Gallus gallus TFCP2 (Transcription factor CP2) [Q7T2U9]

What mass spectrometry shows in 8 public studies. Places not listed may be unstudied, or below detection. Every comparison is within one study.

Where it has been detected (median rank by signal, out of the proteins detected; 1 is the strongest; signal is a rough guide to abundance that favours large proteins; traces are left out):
  chondrogenic micromass culture [no. 2000 of 5900 (1 study)]
  DT40 cells [no. 1900 of 5100 (2 studies, 1900 to 2000)]
  bursa of Fabricius (Gallus gallus with Reticuloendotheliosis virus) [no. 2100 of 5600 (1 study)]
  brain [no. 2500 of 6300 (1 study)]
  liver [no. 2400 of 5300 (1 study)]
  DF-1 cells [no. 1800 of 2800 (1 study)]
  midbrain [no. 2800 of 5800 (1 study)]

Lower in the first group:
  day 15 vs day 1 of chondrogenic culture — chondrogenic micromass cultures from chicken embryonic limb bud chondroprogenitor cells — 1.8x (n=3)